## Oryza sativa XDH Xanthine dehydrogenase

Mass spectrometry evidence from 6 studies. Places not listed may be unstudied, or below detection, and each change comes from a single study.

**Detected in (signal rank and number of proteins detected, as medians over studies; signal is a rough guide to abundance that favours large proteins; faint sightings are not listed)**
* seed — #1500 of 6000 (1 study)
* leaf (Oryza sativa with Magnaporthe oryzae) — #950 of 2300 (1 study)
* leaf — #3000 of 7500 (5 studies, 1900 to 4300)
* seedling — #2400 of 4200 (1 study)

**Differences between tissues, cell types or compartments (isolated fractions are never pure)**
* Oryza sativa; seed vs leaf: 2.4× higher (n=3)